nalC (NalC), Pseudomonas aeruginosa

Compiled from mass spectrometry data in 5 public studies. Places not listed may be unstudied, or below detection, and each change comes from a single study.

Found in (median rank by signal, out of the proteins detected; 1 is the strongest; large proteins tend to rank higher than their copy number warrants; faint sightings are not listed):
cultured cells (Pseudomonas aeruginosa with Pseudomonas phage WCHPA-P1) [#1600 of 3400 (1 study)]
cultured cells [#2100 of 3000 (3 studies, 1900 to 2600)]

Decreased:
Pseudomonas aeruginosa cultured in LB medium to early stationary phase; oxaborole-resistant mutant 5 vs wild type: 1.6× (n=4)
Pseudomonas aeruginosa cultured in LB medium to early stationary phase; oxaborole-resistant mutant 7 vs wild type: 1.5× (n=4)